## SLC22A1 Solute carrier family 22 member 1, Homo sapiens [O15245]

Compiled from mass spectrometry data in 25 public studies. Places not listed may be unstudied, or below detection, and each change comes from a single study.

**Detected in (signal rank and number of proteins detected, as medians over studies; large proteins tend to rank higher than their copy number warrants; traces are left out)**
hepatocyte spheroids; rank 980 of 3700 (1 study)
primary hepatocytes; rank 1400 of 4900 (3 studies, 1100 to 1500)
liver; rank 1500 of 4900 (13 studies, middle half 1300 to 1700)
hepatocytes; rank 1400 of 3500 (7 studies, 840 to 1900)
liver spheroids; rank 2700 of 5900 (1 study)
metastatic pancreatic ductal adenocarcinoma tumor; rank 3400 of 7000 (1 study)

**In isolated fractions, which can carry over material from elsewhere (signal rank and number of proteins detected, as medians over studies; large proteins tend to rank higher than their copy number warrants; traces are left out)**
liver, microsomes; rank 820 of 3800 (1 study)

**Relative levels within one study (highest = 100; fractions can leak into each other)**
hepatocytes 100, Kupffer cells 6

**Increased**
hepatocellular carcinoma vs intrahepatic cholangiocarcinoma on normal liver — fresh-frozen tumour tissue from patients with liver or bile duct cancers — 4.5-fold (n=6)

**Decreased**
hepatocellular carcinoma tumor vs adjacent non-tumor tissue — liver tissue from patients with hepatocellular carcinoma — 6.9-fold (n=124)
hepatocellular carcinoma tumor vs adjacent non-tumorous liver — immune cell-depleted cell pellets (tumor, hepatocyte and stromal cells) from liver tissue of patients with hepatocellular carcinoma — 2.4-fold (n=29)

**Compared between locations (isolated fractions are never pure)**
hepatic stellate cells vs hepatocytes — Homo sapiens — quantified only in Hepatocytes (n=3)
liver sinusoidal endothelial cells vs hepatocytes — Homo sapiens — quantified only in Hepatocytes (n=3)